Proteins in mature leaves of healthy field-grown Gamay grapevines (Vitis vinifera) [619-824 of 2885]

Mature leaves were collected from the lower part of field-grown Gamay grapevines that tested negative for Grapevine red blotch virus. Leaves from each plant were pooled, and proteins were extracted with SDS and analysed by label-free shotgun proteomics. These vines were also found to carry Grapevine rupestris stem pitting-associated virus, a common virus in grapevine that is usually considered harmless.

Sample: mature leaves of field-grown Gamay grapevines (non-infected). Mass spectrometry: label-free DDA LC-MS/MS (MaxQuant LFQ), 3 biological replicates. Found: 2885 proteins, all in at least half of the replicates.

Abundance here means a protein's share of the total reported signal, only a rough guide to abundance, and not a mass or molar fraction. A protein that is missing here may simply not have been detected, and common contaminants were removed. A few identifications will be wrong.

rank	gene	name	abundance (ppm)	found_in
619	VIT_07s0005g02540	Protoporphyrinogen oxidase	92	3/3
620	rpl14	Large ribosomal subunit protein uL14c	92	3/3
621	VITISV_003816	60S acidic ribosomal protein P2B	92	3/3
622	VIT_03s0180g00280	Glycosyltransferase	91	3/3
623	VIT_09s0002g04680	Heat shock 70 kDa protein 14	91	3/3
624	VIT_06s0009g02300	cysteine desulfurase	90	3/3
625	VIT_03s0038g00380	D-ribulose kinase	90	3/3
626	VIT_08s0007g03250	GST N-terminal domain-containing protein	90	3/3
627	VIT_12s0035g01950	2-C-methyl-D-erythritol 4-phosphate cytidylyltransferase, chloroplastic	90	3/3
628	VIT_02s0012g02160	Glycerol-3-phosphate acyltransferase, chloroplastic	89	3/3
629	VITISV_040294	NADP-dependent oxidoreductase domain-containing protein	89	3/3
630	VIT_04s0023g01970	Glucose-6-phosphate 1-epimerase	89	3/3
631	VIT_05s0020g01140	Large ribosomal subunit protein uL18c	89	3/3
632	ycf2-A	Protein Ycf2	88	3/3
633	VIT_10s0003g05320	Tubulin beta chain	88	3/3
634	Gr	Glutathione reductase	88	3/3
635	VIT_09s0002g05940	GTP-binding nuclear protein	88	3/3
636	VIT_18s0089g01390	Ycf3-interacting protein 1, chloroplastic	88	3/3
637	petD	Cytochrome b6-f complex subunit 4	88	3/3
638	VIT_00s0838g00020	Small ribosomal subunit protein uS5 C-terminal domain-containing protein	87	3/3
639	grip58	Nucleoside phosphorylase domain-containing protein	87	3/3
640	VIT_13s0084g00160	Uncharacterized protein	87	3/3
641	GV-ADH1	Alcohol dehydrogenase	87	3/3
642	VIT_16s0050g00850	C2 domain-containing protein	87	3/3
643	VIT_05s0077g01570	Bet v I/Major latex protein domain-containing protein	86	3/3
644	VIT_01s0011g04520	BRO1 domain-containing protein	86	3/3
645	VIT_14s0081g00710	Rubisco accumulation factor 1.2, chloroplastic	86	3/3
646	VIT_06s0004g00360	Large ribosomal subunit protein uL4 C-terminal domain-containing protein	85	3/3
647	VIT_17s0000g01690	argininosuccinate synthase	85	3/3
648	VIT_09s0002g06760	Phospholipase D	85	3/3
649	VIT_03s0063g02450	Coatomer subunit gamma	84	3/3
650	VIT_03s0038g02680	Amine oxidase domain-containing protein	84	3/3
651	VIT_08s0007g01980	MPN domain-containing protein	84	3/3
652	VIT_07s0151g00200	Enoyl reductase (ER) domain-containing protein	84	3/3
653	VIT_17s0000g07610	NADH-ubiquinone reductase complex 1 MLRQ subunit	84	3/3
654	VIT_00s1547g00010	Photosynthetic NDH subunit of subcomplex B 4, chloroplastic	84	3/3
655	VIT_16s0022g01770	phosphopyruvate hydratase	84	3/3
656	VIT_17s0000g09840	Adenosylhomocysteinase	83	3/3
657	VIT_05s0020g01880	NAD(P)-binding Rossmann-fold superfamily protein	83	3/3
658	VIT_18s0072g00120	Light-harvesting complex-like protein OHP2, chloroplastic	83	3/3
659	VIT_06s0004g03890	Histone H4	83	3/3
660	VIT_17s0000g06980	40S ribosomal protein S19-3	83	3/3
661	VIT_05s0020g00880	5'-nucleotidase domain-containing protein 4	83	3/3
662	VIT_09s0002g01460	30S ribosomal protein S3, chloroplastic	83	3/3
663	VIT_04s0023g02050	inorganic diphosphatase	82	3/3
664	VIT_02s0012g01420	RRM domain-containing protein	82	3/3
665	VIT_05s0094g01480	4-hydroxy-tetrahydrodipicolinate reductase	82	3/3
666	VIT_13s0073g00250	Uricase	82	3/3
667	VITISV_020008	Protein CHUP1, chloroplastic	82	3/3
668	Qor	NAD(P)H dehydrogenase (quinone)	82	3/3
669	VITISV_007037	40S ribosomal protein S15a	82	3/3
670	VIT_04s0079g00800	DJ-1/PfpI domain-containing protein	82	3/3
671	VIT_02s0012g00580	Methyltransferase	82	3/3
672	VIT_19s0085g00260	Sulfurtransferase	82	3/3
673	VIT_18s0001g02050	Protein TolB	81	3/3
674	VIT_18s0001g10820	26S proteasome non-ATPase regulatory subunit 14-like	81	3/3
675	VIT_14s0108g00590	AAA+ ATPase domain-containing protein	81	3/3
676	VIT_04s0008g01190	NAD-dependent epimerase/dehydratase domain-containing protein	81	3/3
677	VIT_03s0038g03120	Isopropylmalate dehydrogenase-like domain-containing protein	81	3/3
678	VIT_14s0006g03230	14-3-3 protein 4	81	3/3
679	VIT_06s0004g06610	Peptidyl-prolyl cis-trans isomerase	81	3/3
680	VIT_13s0019g04190	Chorismate synthase	81	3/3
681	VITISV_013713	Integrase catalytic domain-containing protein	81	3/3
682	VIT_05s0051g00650	Probable voltage-gated potassium channel subunit beta	81	3/3
683	VIT_04s0008g04690	AAA+ ATPase domain-containing protein	80	3/3
684	VIT_05s0062g00640	Glycosyltransferase	80	3/3
685	VIT_07s0005g04760	Carbohydrate kinase PfkB domain-containing protein	80	3/3
686	VIT_05s0094g01110	ACT domain-containing protein	80	3/3
687	VIT_17s0000g00870	D-cysteine desulfhydrase	80	3/3
688	VIT_03s0017g00640	Dicarboxylate transporter 2.1, chloroplastic	80	3/3
689	VIT_14s0108g01290	Uncharacterized protein	79	3/3
690	VIT_16s0098g00610	SAM domain-containing protein	79	3/3
691	VIT_01s0150g00620	Gut esterase 1	79	3/3
692	VIT_13s0019g02070	phosphoribosylformylglycinamidine synthase	79	3/3
693	VIT_14s0128g00370	serine--tRNA ligase	79	3/3
694	VIT_06s0061g00770	Large ribosomal subunit protein bL9c	78	3/3
695	VIT_16s0098g01200	Probable 6-phosphogluconolactonase	78	3/3
696	psbF	Cytochrome b559 subunit beta	78	3/3
697	VITISV_007511	HIT domain-containing protein	77	3/3
698	VIT_19s0014g01890	Enoyl reductase (ER) domain-containing protein	77	3/3
699	VIT_15s0046g01780	Large ribosomal subunit protein uL5c	77	3/3
700	VIT_03s0038g00740	Epimerase family protein SDR39U1-like, chloroplastic	77	3/3
701	adk	Uncharacterized protein	77	3/3
702	VIT_18s0041g00430	Patellin-5	77	3/3
703	VIT_09s0054g01770	Protein HIGH CHLOROPHYLL FLUORESCENCE PHENOTYPE 173, chloroplastic	76	3/3
704	VIT_12s0034g01180	Plastid lipid-associated protein/fibrillin conserved domain-containing protein	76	3/3
705	VIT_16s0098g01650	protein-serine/threonine phosphatase	76	3/3
706	VIT_13s0156g00180	Citrate synthase	76	3/3
707	VIT_07s0005g01330	small monomeric GTPase	76	3/3
708	VIT_08s0058g01230	Non-specific lipid-transfer protein	75	3/3
709	VIT_06s0004g07380	Malonyl-CoA:ACP transacylase (MAT) domain-containing protein	75	3/3
710	VIT_19s0014g04970	KOW domain-containing protein	75	3/3
711	VIT_17s0000g01840	3-oxoacyl-[acyl-carrier-protein] reductase	75	3/3
712	VIT_19s0085g00820	Inosine-5-monophosphate dehydrogenase	75	3/3
713	VIT_18s0122g00830	C2 NT-type domain-containing protein	75	3/3
714	PIP2-1	Aquaporin	75	3/3
715	VIT_14s0081g00060	PSII 6.1 kDa protein	75	3/3
716	VIT_00s0616g00020	50S ribosomal protein L19, chloroplastic	75	3/3
717	VIT_12s0057g00670	Uncharacterized protein	75	3/3
718	VITISV_018854	Prohibitin	75	3/3
719	VITISV_009897	4-hydroxy-4-methyl-2-oxoglutarate aldolase	75	3/3
720	GATB	Glutamyl-tRNA(Gln) amidotransferase subunit B, chloroplastic/mitochondrial	75	3/3
721	VIT_10s0003g05020	Obg-like ATPase 1	75	3/3
722	VIT_08s0007g08940	Nuclear pore protein	75	3/3
723	VIT_15s0046g01760	Reticulon-like protein	75	3/3
724	VIT_00s0375g00030	Alpha-galactosidase	74	3/3
725	VIT_05s0077g02140	Uncharacterized protein	74	3/3
726	VIT_04s0008g02560	Protein kinase domain-containing protein	74	3/3
727	VIT_13s0019g01010	Xanthoxin dehydrogenase	74	3/3
728	VIT_18s0001g07240	14-3-3 domain-containing protein	74	3/3
729	VIT_09s0018g00290	Photosynthetic NDH subunit of subcomplex B 1, chloroplastic	74	3/3
730	VIT_05s0020g01550	isoleucine--tRNA ligase	74	3/3
731	VIT_06s0004g06870	ERBB-3 BINDING PROTEIN 1	73	3/3
732	VIT_09s0002g05600	ABC transporter domain-containing protein	73	3/3
733	VITISV_035042	Heme-binding protein 2	73	3/3
734	VIT_10s0116g01730	starch synthase	73	3/3
735	VITISV_001725	Patatin	73	3/3
736	VIT_10s0597g00030	Thioredoxin domain-containing protein	73	3/3
737	VIT_08s0007g03750	1,4-alpha-glucan branching enzyme	73	3/3
738	VIT_04s0008g00450	Uncharacterized protein	73	3/3
739	VIT_15s0021g01420	Hyaluronan/mRNA-binding protein domain-containing protein	72	3/3
740	VIT_09s0002g04330	Small ribosomal subunit protein uS17c	72	3/3
741	VIT_07s0005g04750	Succinate dehydrogenase subunit 6, mitochondrial	72	3/3
742	VIT_17s0000g06670	Eukaryotic translation initiation factor 5A	72	3/3
743	VIT_14s0083g00070	Thylakoid membrane protein slr0575	72	3/3
744	COX5b.1	Cytochrome c oxidase subunit 5b-2, mitochondrial	72	3/3
745	VIT_18s0157g00200	Dehydrogenase/reductase SDR family member 12	72	3/3
746	VIT_06s0004g03190	Proteasome subunit beta	71	3/3
747	VIT_06s0009g03780	NAD(P)-binding domain-containing protein	71	3/3
748	VITISV_035026	Pathogen-related protein	71	3/3
749	VIT_00s2851g00010	STI1 domain-containing protein	71	3/3
750	VIT_01s0011g00930	Peptidylprolyl isomerase	70	3/3
751	VIT_05s0094g00870	Large ribosomal subunit protein uL18 C-terminal eukaryotes domain-containing protein	70	3/3
752	VIT_17s0053g00620	Nascent polypeptide-associated complex subunit beta	70	3/3
753	VIT_08s0007g01040	NADP-dependent oxidoreductase domain-containing protein	70	3/3
754	VIT_19s0014g01520	DJ-1/PfpI domain-containing protein	70	3/3
755	VIT_10s0116g01660	Lactoylglutathione lyase	70	3/3
756	VIT_05s0020g04110	Early light-induced protein 1, chloroplastic	70	3/3
757	VIT_07s0151g00690	Proteasome subunit beta	70	3/3
758	VIT_05s0020g02770	DUF3700 domain-containing protein	70	3/3
759	VIT_06s0061g00730	Aquaporin TIP1-1	70	3/3
760	VIT_08s0056g01690	Plastidal glycolate/glycerate translocator 1, chloroplastic	69	3/3
761	VIT_07s0031g00980	Bifunctional aspartate aminotransferase and glutamate/aspartate-prephenate aminotransferase	69	3/3
762	VIT_05s0124g00400	2-isopropylmalate synthase	69	3/3
763	VIT_05s0094g01120	2-alkenal reductase [NAD(P)(+)]	69	3/3
764	VIT_15s0021g01430	glycine--tRNA ligase	69	3/3
765	VIT_00s0265g00010	2-carboxy-D-arabinitol-1-phosphatase	68	3/3
766	VIT_04s0008g00820	K Homology domain-containing protein	68	3/3
767	VITISV_028794	Uncharacterized protein	68	3/3
768	VIT_00s0227g00190	HotDog ACOT-type domain-containing protein	68	3/3
769	VIT_18s0001g12780	ornithine carbamoyltransferase	68	3/3
770	VIT_13s0047g00170	RING-type domain-containing protein	68	3/3
771	VIT_18s0001g00360	Phosphoprotein ECPP44	67	3/3
772	VIT_08s0058g00390	40S ribosomal protein S4	67	3/3
773	VIT_19s0015g01380	Enhancer of mRNA-decapping protein 4	67	3/3
774	VIT_18s0001g10830	Patatin	67	3/3
775	VIT_03s0038g04490	diaminopimelate decarboxylase	67	3/3
776	VIT_17s0000g01640	Myb-like domain-containing protein	66	3/3
777	VIT_01s0010g02280	Protein HHL1, chloroplastic	66	3/3
778	VIT_11s0016g01070	Thiol protease aleurain-like	66	3/3
779	VIT_06s0061g00450	4-coumarate--CoA ligase-like 7	66	3/3
780	VITISV_033718	Peptidase M20 dimerisation domain-containing protein	66	3/3
781	rps4	Small ribosomal subunit protein uS4c	66	3/3
782	VIT_09s0002g05180	Cysteine-rich transmembrane domain-containing protein	66	3/3
783	VIT_19s0014g01330	Uroporphyrinogen decarboxylase	66	3/3
784	VITISV_011731	S-(hydroxymethyl)glutathione dehydrogenase	65	3/3
785	VIT_12s0035g00760	ATP phosphoribosyltransferase	65	3/3
786	VIT_07s0005g01820	NIF system FeS cluster assembly NifU C-terminal domain-containing protein	65	3/3
787	ndhK	NAD(P)H-quinone oxidoreductase subunit K, chloroplastic	65	3/3
788	VIT_11s0016g04250	Fe-S cluster assembly factor HCF101, chloroplastic	65	3/3
789	VIT_19s0014g01420	14-3-3 domain-containing protein	65	3/3
790	VITISV_037833	Carbonic anhydrase	65	3/3
791	VITISV_028305	Translocase of chloroplast	65	3/3
792	VITISV_021217	(S)-2-hydroxy-acid oxidase	65	2/3
793	VIT_09s0002g01450	NAD(P)-binding domain-containing protein	65	3/3
794	VIT_06s0004g04460	Membrane insertase YidC/Oxa/ALB C-terminal domain-containing protein	64	3/3
795	VIT_18s0001g12760	Proteasome subunit alpha type	64	3/3
796	VIT_07s0031g02560	RCC1-like domain-containing protein	64	3/3
797	VIT_18s0122g00630	NAD-dependent epimerase/dehydratase domain-containing protein	64	3/3
798	VIT_06s0004g03360	Carbamoyl phosphate synthase arginine-specific large chain, chloroplastic	64	3/3
799	VIT_14s0036g00480	Tyrosine--tRNA ligase	64	3/3
800	VIT_18s0001g05720	14-3-3 domain-containing protein	63	3/3
801	VIT_18s0001g00510	Prolyl endopeptidase	63	3/3
802	VIT_18s0001g00480	CCT-beta	63	3/3
803	VIT_00s2579g00010	Phosphoserine aminotransferase	63	3/3
804	VIT_06s0004g08220	26S proteasome regulatory subunit 6B homolog	63	3/3
805	VIT_05s0020g00460	YTH domain-containing family protein	63	3/3
806	VIT_01s0011g05300	Uncharacterized protein	63	3/3
807	VIT_14s0081g00240	phosphoribosylaminoimidazole carboxylase	63	3/3
808	VIT_08s0040g03130	Type II peroxiredoxin 2	62	3/3
809	VIT_04s0023g02450	Cysteine protease RD19A	62	3/3
810	VIT_04s0008g02280	DUF1350 domain-containing protein	62	3/3
811	VIT_09s0002g04360	Cyanobacterial aminoacyl-tRNA synthetase CAAD domain-containing protein	62	3/3
812	VITISV_006537	DUF7148 domain-containing protein	62	3/3
813	VITISV_025321	Uncharacterized protein	62	3/3
814	VIT_16s0039g01860	RRM domain-containing protein	62	3/3
815	VITISV_030148	C2 domain-containing protein	62	3/3
816	VIT_19s0015g01690	Fe-S metabolism associated domain-containing protein	62	3/3
817	VIT_09s0002g02330	Uncharacterized protein	61	3/3
818	VIT_01s0150g00400	Calnexin-like 1	61	3/3
819	VIT_10s0116g01920	Uncharacterized protein	61	3/3
820	VIT_11s0016g01820	VOC domain-containing protein	61	3/3
821	gdhB	Glutamate dehydrogenase	61	3/3
822	VIT_08s0056g00710	HIT domain-containing protein	61	3/3
823	VIT_08s0058g01350	Protein fatty acid export 3, chloroplastic	61	3/3
824	VIT_12s0059g00710	Membrane metalloprotease ARASP, chloroplastic	61	3/3